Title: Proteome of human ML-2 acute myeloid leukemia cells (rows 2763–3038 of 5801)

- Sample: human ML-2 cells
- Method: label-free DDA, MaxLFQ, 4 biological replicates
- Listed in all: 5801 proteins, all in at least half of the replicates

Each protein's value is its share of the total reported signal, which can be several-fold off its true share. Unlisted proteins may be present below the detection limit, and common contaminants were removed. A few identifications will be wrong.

gene,amount (ppm),detected_in
SUMF2,40,4/4
TLR2,40,4/4
RILPL2,40,4/4
AGL,40,4/4
IFI35,40,4/4
SYAP1,40,4/4
RNGTT,40,4/4
MTPAP,40,4/4
SCO1,40,4/4
WIPF1,40,4/4
SNX18,40,4/4
NDUFAF2,40,4/4
ALAD,40,4/4
BDH1,40,4/4
MRPS18A,40,4/4
ACSF3,40,4/4
BABAM1,40,4/4
LCLAT1,40,4/4
GID8,40,4/4
RLIG1,40,4/4
DPM3,40,4/4
EIF2B4,40,4/4
FBP1,40,4/4
CLCN7,39,4/4
NRBP1,39,4/4
DRAP1,39,4/4
MRPL11,39,4/4
EXOSC4,39,4/4
COPS8,39,4/4
HACL1,39,4/4
TBC1D23,39,4/4
NCAPG2,39,4/4
DIAPH3,39,4/4
NDUFAF3,39,4/4
TMEM165,39,4/4
ARIH1,39,4/4
PITHD1,39,4/4
CAMK2G,39,4/4
PTPN2,39,4/4
RHOT1,39,4/4
NOP53,39,4/4
SEC24B,39,4/4
ABR,39,4/4
KPNA6,39,4/4
MT2A/MT1G,39,4/4
IGBP1,39,4/4
OGFOD1,39,4/4
ZC3HC1,39,4/4
INTS14,39,4/4
TXNDC9,39,4/4
CAMK2D,39,4/4
OTULIN,39,4/4
MRPL45,39,4/4
WAC,39,4/4
EIF2D,39,4/4
EXOSC7,39,4/4
LUZP1,39,4/4
RAB5A,39,4/4
AGTRAP,39,4/4
CDK5,39,4/4
PPM1B,39,4/4
SEPTIN11,39,4/4
NMD3,39,4/4
GNL3L,39,4/4
SMAD4,38,4/4
DNAJB6,38,4/4
LSG1,38,4/4
TOR3A,38,4/4
PDCL3,38,4/4
TOR1B,38,4/4
USP11,38,4/4
VPS26B,38,4/4
RBM34,38,4/4
ACY1,38,4/4
CRNKL1,38,4/4
RNASEL,38,4/4
PPME1,38,4/4
NDUFA9,38,4/4
ISY1,38,4/4
NDUFB6,38,4/4
UBQLN2,38,4/4
PAK1IP1,38,4/4
CNTRL,38,4/4
ERCC2,38,4/4
CRACR2A,38,4/4
LUC7L,38,4/4
MTMR6,38,4/4
PTRH2,38,4/4
DCAF13,38,4/4
SMAP,38,3/4
SHC1,38,4/4
GMPPB,38,4/4
MVK,38,4/4
AKT1,38,4/4
SRA1,37,4/4
ANLN,37,4/4
RAF1,37,4/4
OTUD6B,37,4/4
DCAF1,37,4/4
SPCS1,37,4/4
VAMP7,37,4/4
SREK1,37,4/4
SPI1,37,4/4
RMDN1,37,4/4
NELFE,37,4/4
PYCR2,37,4/4
CCDC158,37,3/4
CLCC1,37,4/4
LRMDA,37,4/4
SLC25A15,37,4/4
FAHD2A,37,4/4
AGPAT5,37,4/4
EMC7,37,4/4
ERCC5,37,4/4
KIAA2013,37,4/4
NOL8,37,4/4
MRPS16,37,4/4
ENOPH1,37,4/4
MRPL1,37,4/4
KGD4,37,4/4
DUSP23,37,4/4
DCTN3,37,4/4
ASAH1,37,4/4
EED,37,4/4
STAU2,37,4/4
MRPL30,36,4/4
EXOSC3,36,4/4
PELO,36,4/4
CEP55,36,4/4
NVL,36,4/4
ANAPC5,36,4/4
TOMM7,36,4/4
THUMPD3,36,4/4
STK39,36,4/4
MRPL4,36,4/4
SLC25A12,36,4/4
COIL,36,4/4
C2CD5,36,4/4
UBE3C,36,4/4
WRNIP1,36,4/4
INTS7,36,4/4
RNF2,36,4/4
NDUFAF1,36,4/4
KDSR,36,4/4
ARHGAP30,36,4/4
DUSP3,36,4/4
BABAM2,36,4/4
NEK7,36,4/4
VPS11,36,4/4
UBE4B,36,4/4
PNO1,36,4/4
KIAA0930,36,4/4
SHTN1,36,4/4
MARK2,36,4/4
PTRHD1,36,4/4
NDUFV1,36,4/4
TNFAIP2,36,4/4
MYO6,36,4/4
TNFAIP8L2,36,4/4
ATRX,36,4/4
DAGLB,36,4/4
RPTOR,36,4/4
REXO2,36,4/4
SAR1B,36,4/4
SP1,36,4/4
SDF4,36,4/4
MT-CO1,36,4/4
SLC25A19,36,4/4
DHRS4,35,4/4
TEX264,35,4/4
MRPL47,35,4/4
MRPL17,35,4/4
VPS13A,35,4/4
GPATCH4,35,4/4
TRIP4,35,4/4
NDUFA10,35,4/4
DMAC1,35,4/4
CHP1,35,4/4
ENO2,35,4/4
COX15,35,4/4
BACC1,35,4/4
ELP3,35,4/4
GABARAPL2,35,4/4
COG5,35,4/4
ELMO2,35,4/4
NOL9,35,4/4
MRPL3,35,4/4
SNAP29,35,4/4
LTV1,35,4/4
NBEAL2,35,4/4
ATP2B1,35,4/4
CD2BP2,35,4/4
RPE,35,4/4
EXOC1,35,4/4
CHMP7,35,4/4
GCA,35,4/4
AMPD2,35,4/4
CCDC86,35,4/4
VIPAS39,35,4/4
ZMYND8,35,4/4
GLRX,35,4/4
PIK3C3,35,4/4
RRP7A,35,4/4
PSMB5,35,4/4
TRMT1,35,4/4
EHMT2,35,4/4
UBE2T,35,4/4
DOCK11,35,4/4
HMGN5,35,4/4
PRPF38B,35,4/4
MRPL58,35,4/4
KDELR1,35,4/4
RBM7,34,4/4
LYRM7,34,4/4
CAMK1D,34,4/4
RDH11,34,4/4
PHKA2,34,4/4
SASH3,34,4/4
SLC35B2,34,4/4
SNAPIN,34,4/4
PPWD1,34,4/4
KIF13B,34,4/4
XRCC4,34,4/4
EXOSC9,34,4/4
CCDC43,34,4/4
NDUFA6,34,4/4
DHPS,34,4/4
PCLAF,34,4/4
DDX52,34,4/4
TACO1,34,4/4
MBOAT7,34,4/4
ANKRD13A,34,4/4
DNPH1,34,4/4
ITPR2,34,4/4
TRMT6,34,4/4
CSTF2,34,4/4
VPS51,34,4/4
DYNC1LI2,34,4/4
MGMT,34,4/4
COQ9,34,4/4
COA7,34,4/4
COX6A1,34,4/4
CHAF1B,34,4/4
ATP6V1D,33,4/4
PMM2,33,4/4
NDUFA13,33,4/4
MRPL27,33,4/4
RTCA,33,4/4
CASP8,33,4/4
MRPL48,33,4/4
CDC16,33,4/4
ARAF,33,4/4
NR3C1,33,4/4
CHCHD4,33,4/4
GTF3C3,33,4/4
TMEM30A,33,4/4
SYNGR2,33,4/4
CBR3,33,4/4
TIA1,33,4/4
RIPK1,33,4/4
ZNRD2,33,4/4
MRPS28,33,4/4
TRIM56,33,4/4
PBK,33,4/4
PPCS,33,4/4
RASSF2,33,4/4
ORC3,33,4/4
INCENP,33,4/4
CALCOCO2,33,4/4
RING1,33,4/4
THYN1,33,4/4
FRY,33,4/4
NDC1,33,4/4
RBBP5,33,4/4
VAMP3,33,4/4
KDM2A,33,4/4